# Streptomyces coelicolor psd Phosphatidylserine decarboxylase proenzyme

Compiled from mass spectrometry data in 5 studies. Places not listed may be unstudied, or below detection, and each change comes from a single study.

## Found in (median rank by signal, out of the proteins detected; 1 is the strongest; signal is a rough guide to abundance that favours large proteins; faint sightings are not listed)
- cultured cells — #500 of 1800 (4 studies, 250 to 760)

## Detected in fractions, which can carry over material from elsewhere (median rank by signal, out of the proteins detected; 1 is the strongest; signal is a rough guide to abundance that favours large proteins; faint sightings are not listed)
- cultured cells, 70S ribosome fraction — #100 of 390 (1 study)

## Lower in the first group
- strain 2H1A vs wild type — Streptomyces coelicolor colonies grown on SFM agar — 1.8× (n=3)
- strain 2H1I vs wild type — Streptomyces coelicolor colonies grown on SFM agar — 2.7× (n=3)
- strain 8H1B vs wild type — Streptomyces coelicolor colonies grown on SFM agar — 1.9× (n=3)
- strain 9H1A vs wild type — Streptomyces coelicolor colonies grown on SFM agar — 1.8× (n=3)
- strain 9H1B vs wild type — Streptomyces coelicolor colonies grown on SFM agar — 2.2× (n=3)
- atrA overexpression vs empty vector, both in scbA deletion strain, 27 h — Streptomyces coelicolor A3(2) scbA deletion strains grown on solid 79NG medium — 1.8× (n=3)